# Proteome of mouse bone marrow Lin−Sca1+cKit+ hematopoietic stem and progenitor cells with intact Syncrip [1-190 of 1521]

Lin−Sca1+cKit+ (LSK) hematopoietic stem and progenitor cells were sorted from the bone marrow of transplant recipient mice carrying floxed Syncrip alleles but no Mx1-Cre, so Syncrip stayed intact after pIpC treatment. These cells are the controls for a conditional knockout of SYNCRIP, an hnRNP-family RNA-binding protein that regulates mRNA processing and translation. Acquisition was biased toward peptides from a preselected list of candidate SYNCRIP target proteins, so coverage of those proteins may be favoured over untargeted ones.

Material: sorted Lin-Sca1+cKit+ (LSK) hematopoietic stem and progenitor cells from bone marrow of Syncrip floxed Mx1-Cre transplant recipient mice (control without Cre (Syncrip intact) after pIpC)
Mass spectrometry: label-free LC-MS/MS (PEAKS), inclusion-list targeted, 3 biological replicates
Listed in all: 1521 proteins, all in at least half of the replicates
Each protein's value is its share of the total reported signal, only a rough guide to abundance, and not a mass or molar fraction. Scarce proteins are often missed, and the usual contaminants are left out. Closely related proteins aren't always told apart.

| gene | protein name | abundance (%) | detected in |
| --- | --- | --- | --- |
| H4c1 | Histone H4 | 12 | 3/3 |
| H3c2 | Histone H3.2 | 4.1 | 3/3 |
| Eef1a1 | Elongation factor 1-alpha 1 | 3.8 | 3/3 |
| Gapdh | Glyceraldehyde-3-phosphate dehydrogenase | 3.2 | 3/3 |
| Ppia | Peptidyl-prolyl cis-trans isomerase A | 2.2 | 3/3 |
| Hspa8 | Heat shock cognate 71 kDa protein | 1.7 | 3/3 |
| H3c1 | Histone H3.1 | 1.3 | 3/3 |
| Mpo | Myeloperoxidase | 1.2 | 3/3 |
| Ncl | Nucleolin | 1.2 | 3/3 |
| Calr | Calreticulin | 1.2 | 3/3 |
| Cfl1 | Cofilin-1 | 1 | 3/3 |
| Hsp90ab1 | Heat shock protein HSP 90-beta | 1 | 3/3 |
| Tkt | Transketolase | 1 | 3/3 |
| Eef2 | Elongation factor 2 | 0.92 | 3/3 |
| Hnrnpu | Heterogeneous nuclear ribonucleoprotein U | 0.9 | 3/3 |
| Pfn1 | Profilin-1 | 0.86 | 3/3 |
| Atp5f1b | ATP synthase F(1) complex catalytic subunit beta, mitochondrial | 0.75 | 3/3 |
| Eif5a | Eukaryotic translation initiation factor 5A-1 | 0.74 | 3/3 |
| Hnrnpa1 | Heterogeneous nuclear ribonucleoprotein A1 | 0.73 | 3/3 |
| Hmgb1 | High mobility group protein B1 | 0.73 | 3/3 |
| Eno1 | Alpha-enolase | 0.69 | 3/3 |
| Hspd1 | 60 kDa heat shock protein, mitochondrial | 0.65 | 3/3 |
| Atp5f1a | ATP synthase F(1) complex subunit alpha, mitochondrial | 0.59 | 3/3 |
| Aldoa | Fructose-bisphosphate aldolase A | 0.59 | 3/3 |
| H3-5 | Histone H3.3C | 0.58 | 3/3 |
| Mdh2 | Malate dehydrogenase, mitochondrial | 0.53 | 3/3 |
| Ssb | Lupus La protein homolog | 0.53 | 3/3 |
| Vcp | Transitional endoplasmic reticulum ATPase | 0.5 | 3/3 |
| Rps7 | Small ribosomal subunit protein eS7 | 0.5 | 3/3 |
| Hsp90aa1 | Heat shock protein HSP 90-alpha | 0.49 | 3/3 |
| Pdia3 | Protein disulfide-isomerase A3 | 0.49 | 3/3 |
| Aldh2 | Aldehyde dehydrogenase, mitochondrial | 0.46 | 3/3 |
| Tubb5 | Tubulin beta-5 chain | 0.46 | 3/3 |
| Vim | Vimentin | 0.43 | 3/3 |
| Myh9 | Myosin-9 | 0.43 | 3/3 |
| Rps2 | Small ribosomal subunit protein uS5 | 0.41 | 3/3 |
| Hmgb2 | High mobility group protein B2 | 0.38 | 3/3 |
| H1-5 | Histone H1.5 | 0.38 | 3/3 |
| Tpi1 | Triosephosphate isomerase | 0.37 | 3/3 |
| Ywhaz | 14-3-3 protein zeta/delta | 0.37 | 3/3 |
| Rpsa | Small ribosomal subunit protein uS2 | 0.36 | 3/3 |
| Rbm3 | RNA-binding protein 3 | 0.36 | 3/3 |
| Hnrnpab | Heterogeneous nuclear ribonucleoprotein A/B | 0.36 | 3/3 |
| Arhgdib | Rho GDP-dissociation inhibitor 2 | 0.36 | 3/3 |
| Tln1 | Talin-1 | 0.35 | 3/3 |
| Rplp1 | Large ribosomal subunit protein P1 | 0.34 | 3/3 |
| Hnrnpf | Heterogeneous nuclear ribonucleoprotein F | 0.33 | 3/3 |
| H1-1 | Histone H1.1 | 0.33 | 3/3 |
| Hspa5 | Endoplasmic reticulum chaperone BiP | 0.32 | 3/3 |
| Rps3 | Small ribosomal subunit protein uS3 | 0.32 | 3/3 |
| Hnrnpa0 | Heterogeneous nuclear ribonucleoprotein A0 | 0.32 | 3/3 |
| Ptbp1 | Polypyrimidine tract-binding protein 1 | 0.32 | 3/3 |
| Ca1 | Carbonic anhydrase 1 | 0.31 | 3/3 |
| Rps3a | Small ribosomal subunit protein eS1 | 0.3 | 3/3 |
| Rps4x | Small ribosomal subunit protein eS4 | 0.3 | 3/3 |
| P4hb | Protein disulfide-isomerase | 0.3 | 3/3 |
| Rpl4 | Large ribosomal subunit protein uL4 | 0.29 | 3/3 |
| Lcp1 | Plastin-2 | 0.28 | 3/3 |
| Ca2 | Carbonic anhydrase 2 | 0.28 | 3/3 |
| Pebp1 | Phosphatidylethanolamine-binding protein 1 | 0.28 | 3/3 |
| Ctsg | Cathepsin G | 0.27 | 3/3 |
| Pa2g4 | Proliferation-associated protein 2G4 | 0.27 | 3/3 |
| Rps13 | Small ribosomal subunit protein uS15 | 0.27 | 3/3 |
| Hnrnpl | Heterogeneous nuclear ribonucleoprotein L | 0.26 | 3/3 |
| Hspa9 | Stress-70 protein, mitochondrial | 0.26 | 3/3 |
| H2az1 | Histone H2A.Z | 0.26 | 3/3 |
| Rpl6 | Large ribosomal subunit protein eL6 | 0.26 | 3/3 |
| Rpl5 | Large ribosomal subunit protein uL18 | 0.26 | 3/3 |
| Rps23 | Small ribosomal subunit protein uS12 | 0.26 | 3/3 |
| Rplp2 | Large ribosomal subunit protein P2 | 0.26 | 3/3 |
| Rps27a | Ubiquitin-ribosomal protein eS31 fusion protein | 0.26 | 3/3 |
| Rpl3 | Large ribosomal subunit protein uL3 | 0.25 | 3/3 |
| Npm1 | Nucleophosmin | 0.25 | 3/3 |
| H1-4 | Histone H1.4 | 0.25 | 3/3 |
| Rps10 | Small ribosomal subunit protein eS10 | 0.25 | 3/3 |
| Rpl7a | Large ribosomal subunit protein eL8 | 0.25 | 3/3 |
| Rpl9 | Large ribosomal subunit protein uL6 | 0.24 | 3/3 |
| Ywhae | 14-3-3 protein epsilon | 0.24 | 3/3 |
| Ran | GTP-binding nuclear protein Ran | 0.24 | 3/3 |
| Ddx5 | Probable ATP-dependent RNA helicase DDX5 | 0.24 | 3/3 |
| Trim28 | Transcription intermediary factor 1-beta | 0.24 | 3/3 |
| Mcm3 | DNA replication licensing factor MCM3 | 0.23 | 3/3 |
| Pgam1 | Phosphoglycerate mutase 1 | 0.23 | 3/3 |
| Hsp90b1 | Endoplasmin | 0.23 | 3/3 |
| Cct2 | T-complex protein 1 subunit beta | 0.23 | 3/3 |
| Pgk1 | Phosphoglycerate kinase 1 | 0.23 | 3/3 |
| Rps8 | Small ribosomal subunit protein eS8 | 0.23 | 3/3 |
| Rpl17 | Large ribosomal subunit protein uL22 | 0.23 | 3/3 |
| Eef1b | Elongation factor 1-beta | 0.22 | 3/3 |
| Rps14 | Small ribosomal subunit protein uS11 | 0.22 | 3/3 |
| Coro1a | Coronin-1A | 0.22 | 3/3 |
| Pkm | Pyruvate kinase PKM | 0.22 | 3/3 |
| Gpx1 | Glutathione peroxidase 1 | 0.21 | 3/3 |
| Rcc2 | Protein RCC2 | 0.21 | 3/3 |
| Rpl11 | Large ribosomal subunit protein uL5 | 0.21 | 3/3 |
| Rps12 | Small ribosomal subunit protein eS12 | 0.21 | 3/3 |
| Gpi | Glucose-6-phosphate isomerase | 0.21 | 3/3 |
| Cct5 | T-complex protein 1 subunit epsilon | 0.2 | 3/3 |
| Nap1l1 | Nucleosome assembly protein 1-like 1 | 0.2 | 3/3 |
| Rps17 | Small ribosomal subunit protein eS17 | 0.2 | 3/3 |
| Rpl12 | Large ribosomal subunit protein uL11 | 0.2 | 3/3 |
| Rpl8 | Large ribosomal subunit protein uL2 | 0.2 | 3/3 |
| Rack1 | Small ribosomal subunit protein RACK1 | 0.19 | 3/3 |
| Tpt1 | Translationally-controlled tumor protein | 0.19 | 3/3 |
| Ptma | Prothymosin alpha | 0.19 | 3/3 |
| Rpl10 | Large ribosomal subunit protein uL16 | 0.19 | 3/3 |
| Flna | Filamin-A | 0.19 | 3/3 |
| Canx | Calnexin | 0.19 | 3/3 |
| Lmnb1 | Lamin-B1 | 0.19 | 3/3 |
| Rps24 | Small ribosomal subunit protein eS24 | 0.18 | 3/3 |
| Tagln2 | Transgelin-2 | 0.18 | 3/3 |
| Arhgdia | Rho GDP-dissociation inhibitor 1 | 0.18 | 3/3 |
| Serbp1 | SERPINE1 mRNA-binding protein 1 | 0.18 | 3/3 |
| H2ac12 | Histone H2A type 1-H | 0.18 | 3/3 |
| Pabpc1 | Polyadenylate-binding protein 1 | 0.18 | 3/3 |
| Snd1 | Staphylococcal nuclease domain-containing protein 1 | 0.18 | 3/3 |
| Sfpq | Splicing factor, proline- and glutamine-rich | 0.18 | 3/3 |
| Atic | Bifunctional purine biosynthesis protein ATIC | 0.18 | 3/3 |
| Rpl23 | Large ribosomal subunit protein uL14 | 0.17 | 3/3 |
| Hnrnpm | Heterogeneous nuclear ribonucleoprotein M | 0.17 | 3/3 |
| Srsf1 | Serine/arginine-rich splicing factor 1 | 0.17 | 3/3 |
| Prdx2 | Peroxiredoxin-2 | 0.17 | 3/3 |
| Srsf3 | Serine/arginine-rich splicing factor 3 | 0.17 | 3/3 |
| Prdx6 | Peroxiredoxin-6 | 0.17 | 3/3 |
| Rpl7 | Large ribosomal subunit protein uL30 | 0.16 | 3/3 |
| Mif | Macrophage migration inhibitory factor | 0.16 | 3/3 |
| Rps15 | Small ribosomal subunit protein uS19 | 0.16 | 3/3 |
| Gart | Trifunctional purine biosynthetic protein adenosine-3 | 0.16 | 3/3 |
| Cct6a | T-complex protein 1 subunit zeta | 0.16 | 3/3 |
| Hdgf | Hepatoma-derived growth factor | 0.16 | 3/3 |
| Pdia6 | Protein disulfide-isomerase A6 | 0.15 | 3/3 |
| Stip1 | Stress-induced-phosphoprotein 1 | 0.15 | 3/3 |
| Uba1 | Ubiquitin-like modifier-activating enzyme 1 | 0.15 | 3/3 |
| Rpl31 | Large ribosomal subunit protein eL31 | 0.15 | 3/3 |
| Park7 | Parkinson disease protein 7 homolog | 0.15 | 3/3 |
| Cct3 | T-complex protein 1 subunit gamma | 0.15 | 3/3 |
| Rps19 | Small ribosomal subunit protein eS19 | 0.14 | 3/3 |
| Rps18 | Small ribosomal subunit protein uS13 | 0.14 | 3/3 |
| Rpl23a | Large ribosomal subunit protein uL23 | 0.14 | 3/3 |
| Vdac1 | Non-selective voltage-gated ion channel VDAC1 | 0.14 | 3/3 |
| Sod1 | Superoxide dismutase [Cu-Zn] | 0.14 | 3/3 |
| Stmn1 | Stathmin | 0.14 | 3/3 |
| Anp32a | Acidic leucine-rich nuclear phosphoprotein 32 family member A | 0.14 | 3/3 |
| Rpl27 | Large ribosomal subunit protein eL27 | 0.13 | 3/3 |
| Rps6 | Small ribosomal subunit protein eS6 | 0.13 | 3/3 |
| Rps28 | Small ribosomal subunit protein eS28 | 0.13 | 3/3 |
| Tardbp | TAR DNA-binding protein 43 | 0.13 | 3/3 |
| Mcm6 | DNA replication licensing factor MCM6 | 0.13 | 3/3 |
| Hspa4 | Heat shock 70 kDa protein 4 | 0.13 | 3/3 |
| Hnrnpd | Heterogeneous nuclear ribonucleoprotein D0 | 0.13 | 3/3 |
| Pcna | Proliferating cell nuclear antigen | 0.13 | 3/3 |
| Ddx21 | Nucleolar RNA helicase 2 | 0.13 | 3/3 |
| Ldha | L-lactate dehydrogenase A chain | 0.13 | 3/3 |
| Rpl18 | Large ribosomal subunit protein eL18 | 0.12 | 3/3 |
| Rpl30 | Large ribosomal subunit protein eL30 | 0.12 | 3/3 |
| Banf1 | Barrier-to-autointegration factor | 0.12 | 3/3 |
| Ptges3 | Prostaglandin E synthase 3 | 0.12 | 3/3 |
| Prdx1 | Peroxiredoxin-1 | 0.12 | 3/3 |
| Myl6 | Myosin light polypeptide 6 | 0.12 | 3/3 |
| Cox5a | Cytochrome c oxidase subunit 5A, mitochondrial | 0.12 | 3/3 |
| Rplp0 | Large ribosomal subunit protein uL10 | 0.12 | 3/3 |
| H1-3 | Histone H1.3 | 0.12 | 3/3 |
| Btf3 | Transcription factor BTF3 | 0.12 | 3/3 |
| Rps26 | Small ribosomal subunit protein eS26 | 0.12 | 3/3 |
| Psma7 | Proteasome subunit alpha type-7 | 0.11 | 3/3 |
| Txn | Thioredoxin | 0.11 | 3/3 |
| Nono | Non-POU domain-containing octamer-binding protein | 0.11 | 3/3 |
| Rpl22 | Large ribosomal subunit protein eL22 | 0.11 | 3/3 |
| Idh2 | Isocitrate dehydrogenase [NADP], mitochondrial | 0.11 | 3/3 |
| Clic1 | Chloride intracellular channel protein 1 | 0.11 | 3/3 |
| Fkbp4 | Peptidyl-prolyl cis-trans isomerase FKBP4 | 0.11 | 3/3 |
| Nasp | Nuclear autoantigenic sperm protein | 0.11 | 3/3 |
| Naca | Nascent polypeptide-associated complex subunit alpha, muscle-specific form | 0.11 | 3/3 |
| Rpl15 | Large ribosomal subunit protein eL15 | 0.11 | 3/3 |
| Cct7 | T-complex protein 1 subunit eta | 0.11 | 3/3 |
| Shmt2 | Serine hydroxymethyltransferase, mitochondrial | 0.11 | 3/3 |
| Mthfd1 | C-1-tetrahydrofolate synthase, cytoplasmic | 0.11 | 3/3 |
| Got2 | Aspartate aminotransferase, mitochondrial | 0.11 | 3/3 |
| Syncrip | Heterogeneous nuclear ribonucleoprotein Q | 0.11 | 3/3 |
| Gdi2 | Rab GDP dissociation inhibitor beta | 0.1 | 3/3 |
| Ywhaq | 14-3-3 protein theta | 0.1 | 3/3 |
| Fbl | rRNA 2'-O-methyltransferase fibrillarin | 0.1 | 3/3 |
| G3bp1 | Ras GTPase-activating protein-binding protein 1 | 0.1 | 3/3 |
| Prpf19 | Pre-mRNA-processing factor 19 | 0.1 | 3/3 |
| Ahsg | Alpha-2-HS-glycoprotein | 0.1 | 2/3 |
| Anp32e | Acidic leucine-rich nuclear phosphoprotein 32 family member E | 0.1 | 3/3 |
| Pcbp1 | Poly(rC)-binding protein 1 | 0.1 | 3/3 |
| Psme1 | Proteasome activator complex subunit 1 | 0.096 | 3/3 |
| Nme2 | Nucleoside diphosphate kinase B | 0.095 | 3/3 |
| Rpl14 | Large ribosomal subunit protein eL14 | 0.094 | 3/3 |

Core histones, translation elongation factors, glycolytic enzymes such as GAPDH, enolase and aldolase, and chaperones including HSC70, HSP90 and calreticulin lead the list, as expected for small, proliferative, chromatin-rich cells. Myeloperoxidase, a granulocyte-lineage enzyme, ranks seventh and outranks any stem or progenitor marker. This suggests the sorted material is not pure LSK cells and includes committed myeloid cells carried over during sorting.